Title: Gallus gallus SGSH (Uncharacterized protein) [F1NGI6]

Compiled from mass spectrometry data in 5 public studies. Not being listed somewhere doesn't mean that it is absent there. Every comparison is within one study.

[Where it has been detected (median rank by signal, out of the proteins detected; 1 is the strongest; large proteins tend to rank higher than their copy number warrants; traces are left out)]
  brain [no. 2500 of 6300 (1 study)]
  bursa of Fabricius (Gallus gallus with Reticuloendotheliosis virus) [no. 2600 of 5600 (1 study)]
  liver [no. 3300 of 5300 (1 study)]

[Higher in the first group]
  day 15 vs day 1 of chondrogenic culture [chondrogenic micromass cultures from chicken embryonic limb bud chondroprogenitor cells]: quantified only in Day 15 (n=3)
  day 6 vs day 1 of chondrogenic culture [chondrogenic micromass cultures from chicken embryonic limb bud chondroprogenitor cells]: quantified only in Day 6 (n=3)

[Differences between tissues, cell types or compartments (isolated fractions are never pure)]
  migrasomes (collagen) vs cell body [Gallus gallus embryo cells]: 1.7× higher (n=3)
  migrasomes (trypsin) vs cell body [Gallus gallus embryo cells]: 1.7× higher (n=2)